Caenorhabditis elegans CELE_F55G11.8, CUB-like domain-containing protein [Q9XUD6]

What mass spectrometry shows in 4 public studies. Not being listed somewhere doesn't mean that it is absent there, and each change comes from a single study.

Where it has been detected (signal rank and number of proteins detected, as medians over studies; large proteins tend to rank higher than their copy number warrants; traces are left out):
* young adult	no. 2600 of 5400 (1 study)

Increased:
* UV-B (60 mJ/cm2, 6 h) vs mock treatment, in whole L1 larvae of Caenorhabditis elegans (wild type N2): 4.8-fold (n=5)
* UV-B (60 mJ/cm2, 6 h) vs mock treatment, in whole L1 larvae of Caenorhabditis elegans lin-52(n771) mutants: 4-fold (n=5)
* day 5 vs day 1 of adulthood, wild type, in whole adult C. elegans worms: 4.4-fold (n=4)
* day 15 vs day 1 of adulthood, wild type, in whole adult C. elegans worms: 2.1-fold (n=4)

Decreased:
* adult day 12 vs adult day 2, both control RNAi, in whole adult Caenorhabditis elegans worms fed E. coli HT115: 2.4-fold (n=5)